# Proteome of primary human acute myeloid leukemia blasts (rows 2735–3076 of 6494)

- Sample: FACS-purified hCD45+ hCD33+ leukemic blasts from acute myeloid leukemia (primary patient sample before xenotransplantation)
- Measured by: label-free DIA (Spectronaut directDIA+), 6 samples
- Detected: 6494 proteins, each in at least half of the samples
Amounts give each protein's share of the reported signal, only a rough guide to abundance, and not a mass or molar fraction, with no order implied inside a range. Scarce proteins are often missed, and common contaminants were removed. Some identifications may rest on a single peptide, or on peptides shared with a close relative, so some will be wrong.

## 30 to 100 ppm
- AAGAB
- AARSD1
- ACACA
- ACAD10
- ACSL3
- ACYP1
- ADPRS
- AFG3L2
- Ago2
- AGPAT3
- AKAP17A
- ALCAM
- ALDH3B1
- ALG6
- APOBEC3G
- APOE
- ARB2A
- ARHGEF40
- ARL6IP4
- ARMC6
- ARPC3
- ATAD2B
- ATE1
- ATF7IP
- ATG12
- ATXN2L
- BANP
- BAZ1A
- BCKDHA
- BDH2
- BID
- BORCS6
- BPGM
- BPNT2
- BRD8
- C17orf75
- CAAP1
- CAMK2G
- CC2D1B
- CCDC86
- CCZ1B/CCZ1
- CD33
- CD81
- CD9
- CDC23
- CGAS
- CHEK2
- CHUK
- CIAO3
- CIAPIN1
- CLEC3B
- CLIC4
- CNBP
- CNN2
- CNOT3
- COPB2
- COPG2
- COQ6
- CPOX
- CPSF7
- CRIP1
- CSDE1
- CSNK1D
- CSTF2
- CTSL
- CTU1
- CUL4B
- DBI
- DBR1
- DBT
- DCAF13
- DCAKD
- DDX28
- DDX50
- DDX54
- DDX6
- DEF6
- DENND3
- DHODH
- DIMT1
- DNAJB6
- DNAJC11
- DPY19L1
- DRG2
- DTX3L
- DUSP12
- DYNLT3
- DYSF
- EBNA1BP2
- Edem3
- EEFSEC
- EHMT2
- EIF2AK4
- EIF2B5
- EIF4B
- EIF4G2
- ELMO2
- ELP1
- ELP3
- EMD
- EXD2
- EXOC6
- EXOC8
- EXOSC4
- EXTL2
- FARS2
- FASTKD2
- FBXL8
- FGD3
- FHIT
- FHOD1
- FIBP
- Fis1
- FTO
- FYTTD1
- GABARAPL2
- GALE
- Gdap1
- GEMIN4
- GET4
- GHITM
- GNPDA1
- GOLGA2
- GRSF1
- GRWD1
- GUCY1A1
- HDAC3
- HDAC6
- HEATR5B
- HELLS
- HGS
- HGSNAT
- HIRIP3
- HLA-DMA
- HMBS
- HPCAL1
- HSH2D
- HTATIP2
- HTT
- ICAM1
- IFIH1
- IFIT5
- IFNGR1
- IL3RA
- ILK
- INO80
- INTS11
- INTS3
- INTS7
- IPO11
- ITGAE
- ITPK1
- ITPR2
- KIF15
- LAIR1
- LARP1
- LMO2
- LPXN
- LRCH3
- LUZP1
- LYPLA2
- LYSMD2
- MAN2A2
- MAP3K1
- MAP4
- MAP4K1
- MAPK9
- MAPRE1
- MBD2
- MCM3AP
- Mest
- METAP1
- MICALL1
- MRPL14
- MRPL15
- MRPL46
- MRPS26
- MRPS9
- MRRF
- MTG1
- MTMR6
- NAA35
- NADSYN1
- NAPA
- NAT1
- NAT14
- NCAPG
- NDUFB4
- NEK7
- NKTR
- NMNAT1
- NOP14
- NRDE2
- NT5C3A
- NUDCD2
- NUDT21
- NUFIP2
- NUP35
- OSBPL11
- OSBPL5
- PAAF1
- PADI4
- PARG
- PCBP2
- PCYOX1L
- PDS5B
- PELP1
- PHAX
- PHF3
- PHIP
- Pip4p1
- PLD4
- PLEKHA2
- PMS1
- PNISR
- POGLUT3
- POLA2
- PPIL4
- PPIP5K1
- PPM1B
- PPP1R3D
- PQBP1
- PRDM16
- PRKAB1
- PRKACB
- PRORP
- PRPF39
- PRPF8
- PRUNE1
- PSMA2
- PSMC4
- PSMD4
- PSMG2
- PTPN11
- PTPN23
- PUS3
- PXK
- QTRT2
- RAB5C
- RABEPK
- RAP2B
- Rap2c
- RASA2
- RAVER1
- RBKS
- RBM19
- RBM6
- RDH13
- RDH14
- RENBP
- RETSAT
- RFC1
- RFTN1
- RNF113A
- ROCK2
- ROGDI
- RPP38
- RPRD2
- RPS6KB1
- RPUSD2
- RRP7A
- RSBN1L
- RSF1
- RTTN
- RUFY3
- SAFB2
- SAMD9L
- SBDS
- SDCBP
- SEC62
- SEPHS2
- SERPINF1
- SH3TC2
- SHOC2
- SHPK
- SIAE
- SLC16A3
- SLC25A22
- SLC25A46
- SLIRP
- SMYD5
- SNRPA1
- SOAT1
- SOS1
- SPECC1
- SPEN
- SPRYD4
- SRP14
- STAU2
- STK10
- STK11IP
- Strbp
- STX12
- STX5
- Supt4h1a/Supt4h1b
- SUPT6H
- TATDN1
- TATDN3
- TBC1D10C
- TBCE
- TBCK
- TBL1XR1
- Tbpl1
- TCEANC2
- Tecta
- TEX264
- TFRC
- THADA
- TIMM13
- TIMM21
- TMEM63A
- TOLLIP
- TOP2A
- TPK1
- TPRKB
- TRIM14
- TRIP12
- TRMT5
- TSEN34
- TUT7
- TXNL1
- TYK2
- UBAC2
- UBE2D2
- UBR5
- UBXN6
- UHRF2
- USP19
- Vkorc1l1
- VMA21
- VPS13D
- VPS39
- VPS45
- VPS4A
- WDHD1
- WDR4
- WDR44
- WDR46
- XPO6
- ZBED1
- ZFYVE16
- ZMPSTE24